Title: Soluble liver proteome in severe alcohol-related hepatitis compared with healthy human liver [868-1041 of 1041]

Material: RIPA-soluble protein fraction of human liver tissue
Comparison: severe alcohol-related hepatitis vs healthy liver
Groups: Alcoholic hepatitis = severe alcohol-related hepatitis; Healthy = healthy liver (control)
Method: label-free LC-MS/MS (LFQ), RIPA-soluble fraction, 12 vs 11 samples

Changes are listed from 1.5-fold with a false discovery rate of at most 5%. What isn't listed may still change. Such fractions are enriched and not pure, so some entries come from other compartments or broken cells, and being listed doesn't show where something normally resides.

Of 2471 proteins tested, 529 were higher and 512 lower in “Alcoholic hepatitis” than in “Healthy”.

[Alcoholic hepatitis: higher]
gene name	accession	name	fold change	consistent replicates
PPP2CB	P62714	Serine/threonine-protein phosphatase 2A catalytic subunit beta isoform	1.7x	12/12
NLN	Q9BYT8	Neurolysin, mitochondrial	1.7x	12/12
MTPN	P58546	Myotrophin	1.7x	12/12
ARHGDIA	P52565	Rho GDP-dissociation inhibitor 1	1.7x	12/12
ADD3	Q9UEY8	Gamma-adducin	1.7x	11/11
ATP6V1E1	P36543	V-type proton ATPase subunit E 1	1.7x	12/12
NAGK	Q9UJ70	N-acetyl-D-glucosamine kinase	1.6x	12/12
FKBP1A	P62942	Peptidyl-prolyl cis-trans isomerase FKBP1A	1.6x	9/11
RCC1	P18754	Regulator of chromosome condensation	1.6x	11/12
CLEC3B	P05452	Tetranectin	1.6x	10/12
SFN	P31947	14-3-3 protein sigma	1.6x	11/12
VTI1B	Q9UEU0	Vesicle transport through interaction with t-SNAREs homolog 1B	1.6x	12/12
P3H1	Q32P28	Prolyl 3-hydroxylase 1	1.6x	9/9
CPNE1	Q99829	Copine-1	1.6x	9/11
ILF3	Q12906	Interleukin enhancer-binding factor 3	1.6x	12/12
SEPTIN6	Q14141	Septin-6	1.6x	11/12
LMNB1	P20700	Lamin-B1	1.6x	12/12
MYO1C	O00159	Unconventional myosin-Ic	1.6x	12/12
SNX27	Q96L92	Sorting nexin-27	1.6x	10/10
GNAI2	P04899	Guanine nucleotide-binding protein G(i) subunit alpha-2	1.6x	12/12
YWHAB	P31946	14-3-3 protein beta/alpha	1.6x	12/12
SNRPD2	P62316	Small nuclear ribonucleoprotein Sm D2	1.6x	11/12
HGS	O14964	Hepatocyte growth factor-regulated tyrosine kinase substrate	1.6x	10/11
CAPZA1	P52907	F-actin-capping protein subunit alpha-1	1.6x	12/12
SRSF3	P84103	Serine/arginine-rich splicing factor 3	1.6x	10/12
YWHAQ	P27348	14-3-3 protein theta	1.6x	12/12
DSTN	P60981	Destrin	1.6x	10/12
PAFAH1B1	P43034	Platelet-activating factor acetylhydrolase IB subunit beta	1.6x	11/12
SNAP23	O00161	Synaptosomal-associated protein 23	1.6x	12/12
ABCC3	O15438	ATP-binding cassette sub-family C member 3	1.6x	10/10
UBA2	Q9UBT2	SUMO-activating enzyme subunit 2	1.6x	10/11
TGOLN2	O43493	Trans-Golgi network integral membrane protein 2	1.6x	11/12
SEC23IP	Q9Y6Y8	SEC23-interacting protein	1.6x	10/10
HNRNPA1/HNRNPA1L2	P09651	Heterogeneous nuclear ribonucleoprotein A1	1.6x	11/12
BANF1	O75531	Barrier-to-autointegration factor	1.6x	11/11
PICALM	Q13492	Phosphatidylinositol-binding clathrin assembly protein	1.6x	12/12
MAPRE1	Q15691	Microtubule-associated protein RP/EB family member 1	1.6x	11/12
DLAT	P10515	Dihydrolipoyllysine-residue acetyltransferase component of pyruvate dehydrogenase complex, mitochondrial	1.6x	11/12
NIBAN2	Q96TA1	Protein Niban 2	1.6x	11/12
VPS26C	O14972	Vacuolar protein sorting-associated protein 26C	1.6x	9/9
CLTA	P09496	Clathrin light chain A	1.6x	12/12
ACTL6A	O96019	Actin-like protein 6A	1.6x	11/11
MYO6	Q9UM54	Unconventional myosin-VI	1.6x	10/12
WDR1	O75083	WD repeat-containing protein 1	1.6x	12/12
ABRAXAS2	Q15018	BRISC complex subunit Abraxas 2	1.6x	10/11
DCTN1	Q14203	Dynactin subunit 1	1.6x	12/12
EPS15	P42566	Epidermal growth factor receptor substrate 15	1.6x	9/10
BAX	Q07812	Apoptosis regulator BAX	1.6x	10/12
CLTB	P09497	Clathrin light chain B	1.6x	12/12
LYN	P07948	Tyrosine-protein kinase Lyn	1.6x	11/11
VARS1	P26640	Valine--tRNA ligase	1.6x	12/12
BCAP31	P51572	B-cell receptor-associated protein 31	1.6x	11/12
ACTN4	O43707	Alpha-actinin-4	1.5x	12/12
DHODH	Q02127	Dihydroorotate dehydrogenase (quinone), mitochondrial	1.5x	7/7
DYNC1I2	Q13409	Cytoplasmic dynein 1 intermediate chain 2	1.5x	12/12
SEC24C	P53992	Protein transport protein Sec24C	1.5x	12/12
ADRM1	Q16186	Proteasomal ubiquitin receptor ADRM1	1.5x	11/12
EZR	P15311	Ezrin	1.5x	12/12
AGPS	O00116	Alkyldihydroxyacetonephosphate synthase, peroxisomal	1.5x	12/12
RBP1	P09455	Retinol-binding protein 1	1.5x	10/12
HDAC1	Q13547	Histone deacetylase 1	1.5x	6/6
EFTUD2	Q15029	116 kDa U5 small nuclear ribonucleoprotein component	1.5x	12/12
PITRM1	Q5JRX3	Presequence protease, mitochondrial	1.5x	10/12
SRP9	P49458	Signal recognition particle 9 kDa protein	1.5x	11/12
ACTR1A	P61163	Alpha-centractin	1.5x	12/12
BUB3	O43684	Mitotic checkpoint protein BUB3	1.5x	12/12
TRIM28	Q13263	Transcription intermediary factor 1-beta	1.5x	11/12
YWHAG	P61981	14-3-3 protein gamma	1.5x	11/12
CAMK2D	Q13557	Calcium/calmodulin-dependent protein kinase type II subunit delta	1.5x	11/12
PUF60	Q9UHX1	Poly(U)-binding-splicing factor PUF60	1.5x	12/12
CAPZB	P47756	F-actin-capping protein subunit beta	1.5x	12/12
PARVA	Q9NVD7	Alpha-parvin	1.5x	10/11
CDC37	Q16543	Hsp90 co-chaperone Cdc37	1.5x	11/12
HSPA4	P34932	Heat shock 70 kDa protein 4	1.5x	12/12
TM9SF2	Q99805	Transmembrane 9 superfamily member 2	1.5x	12/12
IARS1	P41252	Isoleucine--tRNA ligase, cytoplasmic	1.5x	10/12
ACBD3	Q9H3P7	Golgi resident protein GCP60	1.5x	11/12
SNRNP200	O75643	U5 small nuclear ribonucleoprotein 200 kDa helicase	1.5x	11/12
PPM1G	O15355	Protein phosphatase 1G	1.5x	10/11
ALCAM	Q13740	CD166 antigen	1.5x	12/12
FCER1G	P30273	High affinity immunoglobulin epsilon receptor subunit gamma	1.5x	8/9
RALB	P11234	Ras-related protein Ral-B	1.5x	11/12
CSTB	P04080	Cystatin-B	1.5x	11/12
NONO	Q15233	Non-POU domain-containing octamer-binding protein	1.5x	11/12
HNRNPH1	P31943	Heterogeneous nuclear ribonucleoprotein H	1.5x	12/12
DDX5	P17844	Probable ATP-dependent RNA helicase DDX5	1.5x	12/12
CHMP4A	Q9BY43	Charged multivesicular body protein 4a	1.5x	12/12
PPP2R2A	P63151	Serine/threonine-protein phosphatase 2A 55 kDa regulatory subunit B alpha isoform	1.5x	11/12
CRK	P46108	Adapter molecule crk	1.5x	11/12
AHNAK	Q09666	Neuroblast differentiation-associated protein AHNAK	1.5x	11/12
H2BC21/H2BC17/H2BC3	Q16778	Histone H2B type 2-E	1.5x	11/12
RNH1	P13489	Ribonuclease inhibitor	1.5x	12/12
C1QBP	Q07021	Complement component 1 Q subcomponent-binding protein, mitochondrial	1.5x	10/12

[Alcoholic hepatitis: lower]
gene name	accession	protein name	fold change	consistent replicates
DPYD	Q12882	Dihydropyrimidine dehydrogenase [NADP(+)]	1.7x	12/12
AMDHD1	Q96NU7	Probable imidazolonepropionase	1.7x	12/12
CLYBL	Q8N0X4	Citramalyl-CoA lyase, mitochondrial	1.7x	11/12
PSMC6	P62333	26S proteasome regulatory subunit 10B	1.7x	10/12
MAT2B	Q9NZL9	Methionine adenosyltransferase 2 subunit beta	1.7x	12/12
SCO2	O43819	Protein SCO2 homolog, mitochondrial	1.7x	6/6
DUSP3	P51452	Dual specificity protein phosphatase 3	1.7x	7/8
POFUT1	Q9H488	GDP-fucose protein O-fucosyltransferase 1	1.7x	12/12
ETFA	P13804	Electron transfer flavoprotein subunit alpha, mitochondrial	1.7x	12/12
MCCC2	Q9HCC0	Methylcrotonoyl-CoA carboxylase beta chain, mitochondrial	1.7x	11/12
GSTO1	P78417	Glutathione S-transferase omega-1	1.7x	12/12
ST13/ST13P5/ST13P4	P50502	Hsc70-interacting protein	1.7x	11/12
CYB5R1	Q9UHQ9	NADH-cytochrome b5 reductase 1	1.7x	10/10
HAO1	Q9UJM8	2-Hydroxyacid oxidase 1	1.7x	12/12
ILVBL	A1L0T0	2-hydroxyacyl-CoA lyase 2	1.7x	11/12
D2HGDH	Q8N465	D-2-hydroxyglutarate dehydrogenase, mitochondrial	1.7x	5/5
GCSH	P23434	Glycine cleavage system H protein, mitochondrial	1.7x	12/12
SRPRA	P08240	Signal recognition particle receptor subunit alpha	1.7x	11/11
KGD4	P82909	Alpha-ketoglutarate dehydrogenase component 4	1.7x	8/9
CISD3	P0C7P0	CDGSH iron-sulfur domain-containing protein 3, mitochondrial	1.7x	8/9
SRPRB	Q9Y5M8	Signal recognition particle receptor subunit beta	1.7x	11/12
CISD1	Q9NZ45	CDGSH iron-sulfur domain-containing protein 1	1.7x	10/12
HDAC6	Q9UBN7	Protein deacetylase HDAC6	1.7x	11/11
NDUFC2/NDUFC2-KCTD14	O95298	NADH dehydrogenase [ubiquinone] 1 subunit C2	1.7x	10/11
ADI1	Q9BV57	Acireductone dioxygenase	1.6x	10/12
HADHB	P55084	Trifunctional enzyme subunit beta, mitochondrial	1.6x	11/12
DECR1	Q16698	2,4-dienoyl-CoA reductase [(3E)-enoyl-CoA-producing], mitochondrial	1.6x	12/12
DBI	P07108	Acyl-CoA-binding protein	1.6x	10/12
HACL1	Q9UJ83	2-hydroxyacyl-CoA lyase 1	1.6x	11/11
PDXP	Q96GD0	Chronophin	1.6x	7/7
PNPO	Q9NVS9	Pyridoxine-5'-phosphate oxidase	1.6x	11/12
HDLBP	Q00341	Vigilin	1.6x	12/12
CRAT	P43155	Carnitine O-acetyltransferase	1.6x	11/12
ARF1/ARF3	P84077	ADP-ribosylation factor 1	1.6x	11/12
STBD1	O95210	Starch-binding domain-containing protein 1	1.6x	12/12
BTF3	P20290	Transcription factor BTF3	1.6x	10/11
RBKS	Q9H477	Ribokinase	1.6x	12/12
PDCD5	O14737	Programmed cell death protein 5	1.6x	11/11
CMPK1	P30085	UMP-CMP kinase	1.6x	10/12
CFHR5	Q9BXR6	Complement factor H-related protein 5	1.6x	10/11
SDR39U1	Q9NRG7	Epimerase family protein SDR39U1	1.6x	6/6
FCGR2B/FCGR2C	P31994	Low affinity immunoglobulin gamma Fc region receptor II-b	1.6x	9/12
NCLN	Q969V3	BOS complex subunit NCLN	1.6x	8/9
TTLL12	Q14166	Tubulin--tyrosine ligase-like protein 12	1.6x	9/9
ASL	P04424	Argininosuccinate lyase	1.6x	12/12
TOMM70	O94826	Mitochondrial import receptor subunit TOM70	1.6x	12/12
HACD3	Q9P035	Very-long-chain (3R)-3-hydroxyacyl-CoA dehydratase 3	1.6x	12/12
DCUN1D1	Q96GG9	DCN1-like protein 1	1.6x	8/8
SHMT2	P34897	Serine hydroxymethyltransferase, mitochondrial	1.6x	12/12
ABHD10	Q9NUJ1	Palmitoyl-protein thioesterase ABHD10, mitochondrial	1.6x	12/12
DPP4	P27487	Dipeptidyl peptidase 4	1.6x	11/12
NHERF2	Q15599	Na(+)/H(+) exchange regulatory cofactor NHE-RF2	1.6x	11/12
MLYCD	O95822	Malonyl-CoA decarboxylase, mitochondrial	1.6x	11/12
MTCH2	Q9Y6C9	Mitochondrial carrier homolog 2	1.6x	12/12
HSP90B1	P14625	Endoplasmin	1.6x	12/12
CPOX	P36551	Oxygen-dependent coproporphyrinogen-III oxidase, mitochondrial	1.6x	10/12
SLC25A15	Q9Y619	Mitochondrial ornithine transporter 1	1.6x	11/12
SEC63	Q9UGP8	Translocation protein SEC63 homolog	1.6x	12/12
TST	Q16762	Thiosulfate sulfurtransferase	1.6x	12/12
NDUFS4	O43181	NADH dehydrogenase [ubiquinone] iron-sulfur protein 4, mitochondrial	1.6x	12/12
PFKFB1	P16118	6-phosphofructo-2-kinase/fructose-2,6-bisphosphatase 1	1.6x	2/2
FDX1	P10109	Adrenodoxin, mitochondrial	1.6x	9/11
SIRT5	Q9NXA8	NAD-dependent protein deacylase sirtuin-5, mitochondrial	1.6x	10/11
UCHL3	P15374	Ubiquitin carboxyl-terminal hydrolase isozyme L3	1.6x	10/10
ATP5PB	P24539	ATP synthase peripheral stalk subunit b, mitochondrial	1.6x	12/12
APOE	P02649	Apolipoprotein E	1.6x	11/12
ATP5F1A	P25705	ATP synthase F(1) complex subunit alpha, mitochondrial	1.6x	12/12
SCLY	Q96I15	Selenocysteine lyase	1.6x	11/12
ABCC6	O95255	ATP-binding cassette sub-family C member 6	1.6x	3/3
GMPPA	Q96IJ6	Mannose-1-phosphate guanylyltransferase regulatory subunit alpha	1.6x	11/11
NDUFB8	O95169	NADH dehydrogenase [ubiquinone] 1 beta subcomplex subunit 8, mitochondrial	1.5x	10/12
FAM114A1	Q8IWE2	Protein NOXP20	1.5x	10/12
TXNRD2	Q9NNW7	Thioredoxin reductase 2, mitochondrial	1.5x	10/12
ISOC1	Q96CN7	Isochorismatase domain-containing protein 1	1.5x	12/12
GRPEL1	Q9HAV7	GrpE protein homolog 1, mitochondrial	1.5x	5/6
MGLL	Q99685	Monoglyceride lipase	1.5x	8/8
UQCRC2	P22695	Cytochrome b-c1 complex subunit 2, mitochondrial	1.5x	12/12
SHPK	Q9UHJ6	Sedoheptulokinase	1.5x	10/12
SCRN2	Q96FV2	Secernin-2	1.5x	12/12
CNDP2	Q96KP4	Cytosolic non-specific dipeptidase	1.5x	12/12
PNP	P00491	Purine nucleoside phosphorylase	1.5x	11/12